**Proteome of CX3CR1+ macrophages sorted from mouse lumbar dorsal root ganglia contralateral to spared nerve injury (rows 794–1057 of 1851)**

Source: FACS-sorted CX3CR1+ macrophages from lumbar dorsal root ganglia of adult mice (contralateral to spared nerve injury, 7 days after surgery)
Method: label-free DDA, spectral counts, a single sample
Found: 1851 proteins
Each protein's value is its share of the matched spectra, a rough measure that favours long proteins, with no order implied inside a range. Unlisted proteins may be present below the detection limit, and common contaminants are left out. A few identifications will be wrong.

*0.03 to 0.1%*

| gene name | protein id | protein name |
| --- | --- | --- |
| Aars1 | Q8BGQ7 | Alanine--tRNA ligase, cytoplasmic |
| Acsf2 | Q8VCW8 | Medium-chain acyl-CoA ligase ACSF2, mitochondrial |
| Acss1 | Q99NB1 | Acetyl-coenzyme A synthetase 2-like, mitochondrial |
| Actl6a | Q9Z2N8 | Actin-like protein 6A |
| Actr1a | P61164 | Alpha-centractin |
| Adss2 | P46664 | Adenylosuccinate synthetase isozyme 2 |
| Agk | Q9ESW4 | Acylglycerol kinase, mitochondrial |
| Ahsa1 | Q8BK64 | Activator of 90 kDa heat shock protein ATPase homolog 1 |
| Aifm1 | Q9Z0X1 | Apoptosis-inducing factor 1, mitochondrial |
| Ankrd44 | B2RXR6 | Serine/threonine-protein phosphatase 6 regulatory ankyrin repeat subunit B |
| Anp32a | O35381 | Acidic leucine-rich nuclear phosphoprotein 32 family member A |
| Anpep | P97449 | Aminopeptidase N |
| Ap3d1 | O54774 | AP-3 complex subunit delta-1 |
| Apeh | Q8R146 | Acylamino-acid-releasing enzyme |
| Appl1 | Q8K3H0 | DCC-interacting protein 13-alpha |
| Arap1 | Q4LDD4 | Arf-GAP with Rho-GAP domain, ANK repeat and PH domain-containing protein 1 |
| Arf6 | P62331 | ADP-ribosylation factor 6 |
| Arhgef6 | Q8K4I3 | Rho guanine nucleotide exchange factor 6 |
| Arid1a | A2BH40 | AT-rich interactive domain-containing protein 1A |
| Arrb2 | Q91YI4 | Beta-arrestin-2 |
| Atad3a | Q925I1 | ATPase family AAA domain-containing protein 3A |
| Atp13a1 | Q9EPE9 | Endoplasmic reticulum transmembrane helix translocase |
| Atp5pb | Q9CQQ7 | ATP synthase peripheral stalk subunit b, mitochondrial |
| Atp5po | Q9DB20 | ATP synthase peripheral stalk subunit OSCP, mitochondrial |
| Atp6v0d1 | P51863 | V-type proton ATPase subunit d 1 |
| Baz1b | Q9Z277 | Tyrosine-protein kinase BAZ1B |
| C1qbp | O35658 | Complement component 1 Q subcomponent-binding protein, mitochondrial |
| Cacybp | Q9CXW3 | Calcyclin-binding protein |
| Capn2 | O08529 | Calpain-2 catalytic subunit |
| Casp1 | P29452 | Caspase-1 |
| Celf2 | Q9Z0H4 | CUGBP Elav-like family member 2 |
| Chil3 | O35744 | Chitinase-like protein 3 |
| Cops4 | O88544 | COP9 signalosome complex subunit 4 |
| Coro1c | Q9WUM4 | Coronin-1C |
| Cox6c | Q9CPQ1 | Cytochrome c oxidase subunit 6C |
| Cpt1a | P97742 | Carnitine O-palmitoyltransferase 1, liver isoform |
| Cpt2 | P52825 | Carnitine O-palmitoyltransferase 2, mitochondrial |
| Crat | P47934 | Carnitine O-acetyltransferase |
| Crk | Q64010 | Adapter molecule crk |
| Cyb5a | P56395 | Cytochrome b5 |
| Cyb5r1 | Q9DB73 | NADH-cytochrome b5 reductase 1 |
| Cycs | P62897 | Cytochrome c, somatic |
| Dbi | P31786 | Acyl-CoA-binding protein |
| Ddx42 | Q810A7 | ATP-dependent RNA helicase DDX42 |
| Diaph2 | O70566 | Protein diaphanous homolog 2 |
| Dnaja1 | P63037 | DnaJ homolog subfamily A member 1 |
| Dnajc8 | Q6NZB0 | DnaJ homolog subfamily C member 8 |
| Dnm1l | Q8K1M6 | Dynamin-1-like protein |
| Dnmt1 | P13864 | DNA (cytosine-5)-methyltransferase 1 |
| Dock8 | Q8C147 | Dedicator of cytokinesis protein 8 |
| Dync1i2 | O88487 | Cytoplasmic dynein 1 intermediate chain 2 |
| Eif3e | P60229 | Eukaryotic translation initiation factor 3 subunit E |
| Eif3f | Q9DCH4 | Eukaryotic translation initiation factor 3 subunit F |
| Entpd1 | P55772 | Ectonucleoside triphosphate diphosphohydrolase 1 |
| Epb41 | P48193 | Protein 4.1 |
| Eps8 | Q08509 | Epidermal growth factor receptor kinase substrate 8 |
| Ero1a | Q8R180 | ERO1-like protein alpha |
| Etfdh | Q921G7 | Electron transfer flavoprotein-ubiquinone oxidoreductase, mitochondrial |
| Evl | P70429 | Ena/VASP-like protein |
| Fkbp3 | Q62446 | Peptidyl-prolyl cis-trans isomerase FKBP3 |
| Flii | Q9JJ28 | Protein flightless-1 homolog |
| Flot1 | O08917 | Flotillin-1 |
| Gak | Q99KY4 | Cyclin-G-associated kinase |
| Galns | Q571E4 | N-acetylgalactosamine-6-sulfatase |
| Gart | Q64737 | Trifunctional purine biosynthetic protein adenosine-3 |
| Gas7 | Q60780 | Growth arrest-specific protein 7 |
| Gatd3 | Q9D172 | Glutamine amidotransferase-like class 1 domain-containing protein 3, mitochondrial |
| Gcn1 | E9PVA8 | Stalled ribosome sensor GCN1 |
| Gmfb | Q9CQI3 | Glia maturation factor beta |
| Gmpr2 | Q99L27 | GMP reductase 2 |
| Golga3 | P55937 | Golgin subfamily A member 3 |
| Gpd2 | Q64521 | Glycerol-3-phosphate dehydrogenase, mitochondrial |
| Grb2 | Q60631 | Growth factor receptor-bound protein 2 |
| Gripap1 | Q8VD04 | GRIP1-associated protein 1 |
| Gsdmd | Q9D8T2 | Gasdermin-D |
| Gstp1 | P19157 | Glutathione S-transferase P 1 |
| H1-4 | P43274 | Histone H1.4 |
| H2-Eb1 | P04230 | H-2 class II histocompatibility antigen, E-B beta chain |
| H2az1 | P0C0S6 | Histone H2A.Z |
| Hint1 | P70349 | Adenosine 5'-monophosphoramidase HINT1 |
| Hnrnpll | Q921F4 | Heterogeneous nuclear ribonucleoprotein L-like |
| Idh3g | P70404 | Isocitrate dehydrogenase [NAD] subunit gamma 1, mitochondrial |
| Igtp | Q9DCE9 | Immunity-related GTPase family M protein 3 |
| Itga6 | Q61739 | Integrin alpha-6 |
| Kcnab2 | P62482 | Voltage-gated potassium channel subunit beta-2 |
| Lama2 | Q60675 | Laminin subunit alpha-2 |
| Lars1 | Q8BMJ2 | Leucine--tRNA ligase, cytoplasmic |
| Lasp1 | Q61792 | LIM and SH3 domain protein 1 |
| Lgals3 | P16110 | Galectin-3 |
| Lonp1 | Q8CGK3 | Lon protease homolog, mitochondrial |
| Lrrc47 | Q505F5 | Leucine-rich repeat-containing protein 47 |
| Lyz2 | P08905 | Lysozyme C-2 |
| Man2a1 | P27046 | Alpha-mannosidase 2 |
| Map4 | P27546 | Microtubule-associated protein 4 |
| Mapre1 | Q61166 | Microtubule-associated protein RP/EB family member 1 |
| Mapre2 | Q8R001 | Microtubule-associated protein RP/EB family member 2 |
| Mars1 | Q68FL6 | Methionine--tRNA ligase, cytoplasmic |
| Mcpt4 | P21812 | Mast cell protease 4 |
| Mpeg1 | A1L314 | Macrophage-expressed gene 1 protein |
| Mta2 | Q9R190 | Metastasis-associated protein MTA2 |
| Mtr | A6H5Y3 | Methionine synthase |
| Nceh1 | Q8BLF1 | Neutral cholesterol ester hydrolase 1 |
| Ndufa10 | Q99LC3 | NADH dehydrogenase [ubiquinone] 1 alpha subcomplex subunit 10, mitochondrial |
| Ndufs2 | Q91WD5 | NADH dehydrogenase [ubiquinone] iron-sulfur protein 2, mitochondrial |
| Ndufs3 | Q9DCT2 | NADH dehydrogenase [ubiquinone] iron-sulfur protein 3, mitochondrial |
| Ndufs6 | P52503 | NADH dehydrogenase [ubiquinone] iron-sulfur protein 6, mitochondrial |
| Nefl | P08551 | Neurofilament light polypeptide |
| Nhlrc3 | Q8CCH2 | NHL repeat-containing protein 3 |
| Niban2 | Q8R1F1 | Protein Niban 2 |
| Nmral1 | Q8K2T1 | NmrA-like family domain-containing protein 1 |
| Nudc | O35685 | Nuclear migration protein nudC |
| Nup205 | Q6ZQG1 | MKIAA0225 protein |
| Nup214 | Q80U93 | Nuclear pore complex protein Nup214 |
| Oas1a | P11928 | 2'-5'-oligoadenylate synthase 1A |
| Otub1 | Q7TQI3 | Ubiquitin thioesterase OTUB1 |
| P2rx7 | Q9Z1M0 | P2X purinoceptor 7 |
| Padi2 | Q08642 | Protein-arginine deiminase type-2 |
| Paics | Q9DCL9 | Bifunctional phosphoribosylaminoimidazole carboxylase/phosphoribosylaminoimidazole succinocarboxamide synthetase |
| Paox | Q8C0L6 | Peroxisomal N(1)-acetyl-spermine/spermidine oxidase |
| Pcna | P17918 | Proliferating cell nuclear antigen |
| Pdcd5 | P56812 | Programmed cell death protein 5 |
| Pdlim5 | Q8CI51 | PDZ and LIM domain protein 5 |
| Pebp1 | P70296 | Phosphatidylethanolamine-binding protein 1 |
| Pgd | Q9DCD0 | 6-phosphogluconate dehydrogenase, decarboxylating |
| Plrg1 | Q922V4 | Pleiotropic regulator 1 |
| Pmpca | Q9DC61 | Mitochondrial-processing peptidase subunit alpha |
| Pon3 | Q62087 | Serum paraoxonase/lactonase 3 |
| Ppp1ca | P62137 | Serine/threonine-protein phosphatase PP1-alpha catalytic subunit |
| Ppp3ca | P63328 | Protein phosphatase 3 catalytic subunit alpha |
| Prep | Q9QUR6 | Prolyl endopeptidase |
| Prkaca | P05132 | cAMP-dependent protein kinase catalytic subunit alpha |
| Prps2 | Q9CS42 | Ribose-phosphate pyrophosphokinase 2 |
| Psmc5 | P62196 | 26S proteasome regulatory subunit 8 |
| Psmd1 | Q3TXS7 | 26S proteasome non-ATPase regulatory subunit 1 |
| Ptprj | Q64455 | Receptor-type tyrosine-protein phosphatase eta |
| Pura | P42669 | Transcriptional activator protein Pur-alpha |
| Rab31 | Q921E2 | Ras-related protein Rab-31 |
| Rab3il1 | Q8VDV3 | Guanine nucleotide exchange factor for Rab-3A |
| Ralb | Q9JIW9 | Ras-related protein Ral-B |
| Ranbp1 | P34022 | Ran-specific GTPase-activating protein |
| Rbbp4 | Q60972 | Histone-binding protein RBBP4 |
| Rbm14 | Q8C2Q3 | RNA-binding protein 14 |
| Rbm25 | B2RY56 | RNA-binding protein 25 |
| Rbm3 | O89086 | RNA-binding protein 3 |
| Rhog | P84096 | Rho-related GTP-binding protein RhoG |
| Rnaset2b | C0HKG6 | Ribonuclease T2-B |
| Rp2 | Q9EPK2 | Protein XRP2 |
| Rpl13 | P47963 | Large ribosomal subunit protein eL13 |
| Rpl14 | Q9CR57 | Large ribosomal subunit protein eL14 |
| Rpl15 | Q9CZM2 | Large ribosomal subunit protein eL15 |
| Rpl21 | O09167 | Large ribosomal subunit protein eL21 |
| Rpl26 | P61255 | Large ribosomal subunit protein uL24 |
| Rpl27 | P61358 | Large ribosomal subunit protein eL27 |
| Rpl3 | P27659 | Large ribosomal subunit protein uL3 |
| Rpl35a | O55142 | Large ribosomal subunit protein eL33 |
| Rpl8 | P62918 | Large ribosomal subunit protein uL2 |
| Rps10 | P63325 | Small ribosomal subunit protein eS10 |
| S100a4 | P07091 | Protein S100-A4 |
| Samm50 | Q8BGH2 | Sorting and assembly machinery component 50 homolog |
| Sarnp | Q9D1J3 | SAP domain-containing ribonucleoprotein |
| Scamp2 | Q9ERN0 | Secretory carrier-associated membrane protein 2 |
| Scamp3 | O35609 | Secretory carrier-associated membrane protein 3 |
| Scp2 | P32020 | Sterol carrier protein 2 |
| Sdhb | Q9CQA3 | Succinate dehydrogenase [ubiquinone] iron-sulfur subunit, mitochondrial |
| Sec22b | O08547 | Vesicle-trafficking protein SEC22b |
| Septin11 | Q8C1B7 | Septin-11 |
| Septin9 | Q80UG5 | Septin-9 |
| Serpina3k | P07759 | Serine protease inhibitor A3K |
| Sf3a3 | Q9D554 | Splicing factor 3A subunit 3 |
| Sgpl1 | Q8R0X7 | Sphingosine-1-phosphate lyase 1 |
| Sh3bgrl | Q9JJU8 | Adapter Sh3bgrl |
| Sh3d21 | Q7TSG5 | SH3 domain-containing protein 21 |
| Sh3glb1 | Q9JK48 | Endophilin-B1 |
| Sh3kbp1 | Q8R550 | SH3 domain-containing kinase-binding protein 1 |
| Sipa1 | P46062 | Signal-induced proliferation-associated protein 1 |
| Slc25a5 | P51881 | ADP/ATP translocase 2 |
| Smap2 | Q7TN29 | Stromal membrane-associated protein 2 |
| Smarcd2 | Q99JR8 | SWI/SNF-related matrix-associated actin-dependent regulator of chromatin subfamily D member 2 |
| Smarce1 | O54941 | SWI/SNF-related matrix-associated actin-dependent regulator of chromatin subfamily E member 1 |
| Smpdl3a | P70158 | Cyclic GMP-AMP phosphodiesterase SMPDL3A |
| Snrpa | Q62189 | U1 small nuclear ribonucleoprotein A |
| Snrpa1 | P57784 | U2 small nuclear ribonucleoprotein A' |
| Snrpd1 | P62315 | Small nuclear ribonucleoprotein Sm D1 |
| Snx9 | Q91VH2 | Sorting nexin-9 |
| Srsf3 | P84104 | Serine/arginine-rich splicing factor 3 |
| Ssr4 | Q62186 | Translocon-associated protein subunit delta |
| St13 | Q99L47 | Hsc70-interacting protein |
| Stat3 | P42227 | Signal transducer and activator of transcription 3 |
| Stk24 | Q99KH8 | Serine/threonine-protein kinase 24 |
| Stk38 | Q91VJ4 | Serine/threonine-protein kinase 38 |
| Strap | Q9Z1Z2 | Serine-threonine kinase receptor-associated protein |
| Suclg2 | Q9Z2I8 | Succinate--CoA ligase [GDP-forming] subunit beta, mitochondrial |
| Supt6h | Q62383 | Transcription elongation factor SPT6 |
| Tap2 | P36371 | Antigen peptide transporter 2 |
| Tbxas1 | P36423 | Thromboxane-A synthase |
| Thrap3 | Q569Z6 | Thyroid hormone receptor-associated protein 3 |
| Tmed2 | Q9R0Q3 | Transmembrane emp24 domain-containing protein 2 |
| Tmed4 | Q8R1V4 | Transmembrane emp24 domain-containing protein 4 |
| Tpd52l2 | Q9CYZ2 | Tumor protein D54 |
| Txndc5 | Q91W90 | Thioredoxin domain-containing protein 5 |
| U2af2 | P26369 | Splicing factor U2AF 65 kDa subunit |
| Uba6 | Q8C7R4 | Ubiquitin-like modifier-activating enzyme 6 |
| Ugp2 | Q91ZJ5 | UTP--glucose-1-phosphate uridylyltransferase |
| Uso1 | Q9Z1Z0 | General vesicular transport factor p115 |
| Usp14 | Q9JMA1 | Ubiquitin carboxyl-terminal hydrolase 14 |
| Usp7 | Q6A4J8 | Ubiquitin carboxyl-terminal hydrolase 7 |
| Vat1 | Q62465 | Synaptic vesicle membrane protein VAT-1 homolog |
| Vps26b | Q8C0E2 | Vacuolar protein sorting-associated protein 26B |
| Vps33a | Q9D2N9 | Vacuolar protein sorting-associated protein 33A |
| Was | P70315 | Actin nucleation-promoting factor WAS |
| Wdfy4 | E9Q2M9 | WD repeat- and FYVE domain-containing protein 4 |
| Ybx1 | P62960 | Y-box-binding protein 1 |
| Ykt6 | Q9CQW1 | Synaptobrevin homolog YKT6 |

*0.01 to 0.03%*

| gene | accession | protein name |
| --- | --- | --- |
| Adap2 | Q8R2V5 | Arf-GAP with dual PH domain-containing protein 2 |
| Aga | Q64191 | N(4)-(beta-N-acetylglucosaminyl)-L-asparaginase |
| Aldoc | P05063 | Fructose-bisphosphate aldolase C |
| Atp6v1d | P57746 | V-type proton ATPase subunit D |
| Ccar2 | Q8VDP4 | Cell cycle and apoptosis regulator protein 2 |
| Cdc37 | Q61081 | Hsp90 co-chaperone Cdc37 |
| Ctnna1 | P26231 | Catenin alpha-1 |
| Dennd1a | Q8K382 | DENN domain-containing protein 1A |
| Dlat | Q8BMF4 | Dihydrolipoyllysine-residue acetyltransferase component of pyruvate dehydrogenase complex, mitochondrial |
| Dnaja2 | Q9QYJ0 | DnaJ homolog subfamily A member 2 |
| Dnpep | Q9Z2W0 | Aspartyl aminopeptidase |
| Dpp4 | P28843 | Dipeptidyl peptidase 4 |
| Ecpas | Q6PDI5 | Proteasome adapter and scaffold protein ECM29 |
| Elob | P62869 | Elongin-B |
| Engase | Q8BX80 | Cytosolic endo-beta-N-acetylglucosaminidase |
| Exosc10 | P56960 | Exosome complex component 10 |
| Farsa | Q8C0C7 | Phenylalanine--tRNA ligase alpha subunit |
| Fcho2 | Q3UQN2 | F-BAR domain only protein 2 |
| Fech | P22315 | Ferrochelatase, mitochondrial |
| Fubp3 | Q3ULP9 | K Homology domain-containing protein |
| Hnrnpa0 | Q9CX86 | Heterogeneous nuclear ribonucleoprotein A0 |
| Hprt1 | P00493 | Hypoxanthine-guanine phosphoribosyltransferase |
| Hsd17b10 | O08756 | 3-hydroxyacyl-CoA dehydrogenase type-2 |
| Ide | Q9JHR7 | Insulin-degrading enzyme |
| Ifi207 | B2RWU7 | AI607873 protein |
| Itgb5 | O70309 | Integrin beta-5 |
| Marcks | P26645 | Myristoylated alanine-rich C-kinase substrate |
| Naxd | Q9CZ42 | ATP-dependent (S)-NAD(P)H-hydrate dehydratase |
| Nit2 | Q9JHW2 | Omega-amidase NIT2 |
| Npepl1 | Q6NSR8 | Probable aminopeptidase NPEPL1 |
| Pafah1b1 | P63005 | Platelet-activating factor acetylhydrolase IB subunit beta |
| Pcyt1a | P49586 | Choline-phosphate cytidylyltransferase A |
| Pdcd6 | P12815 | Programmed cell death protein 6 |
| Plpbp | Q9Z2Y8 | Pyridoxal phosphate homeostasis protein |
| Ptbp3 | Q8BHD7 | Polypyrimidine tract-binding protein 3 |
| Pygl | Q9ET01 | Glycogen phosphorylase, liver form |
| Rab35 | Q6PHN9 | Ras-related protein Rab-35 |
| Rala | P63321 | Ras-related protein Ral-A |
| Rassf2 | Q8BMS9 | Ras association domain-containing protein 2 |
| Sec23b | Q9D662 | Protein transport protein Sec23B |
| Sec24c | G3X972 | SEC24 homolog C, COPII coat complex component |
| Skic8 | Q9ERF3 | Superkiller complex protein 8 |
| Srrt | Q99MR6 | Serrate RNA effector molecule homolog |
| Srsf10 | Q9R0U0 | Serine/arginine-rich splicing factor 10 |
| Stmn1 | P54227 | Stathmin |
| Stx12 | Q9ER00 | Syntaxin-12 |
| Sub1 | P11031 | Activated RNA polymerase II transcriptional coactivator p15 |
| Tcof1 | O08784 | Treacle protein |
| Trim25 | Q61510 | E3 ubiquitin/ISG15 ligase TRIM25 |
| Tsg101 | Q61187 | Tumor susceptibility gene 101 protein |
| Ugt1a7 | Q6ZQM8 | UDP-glucuronosyltransferase 1A7 |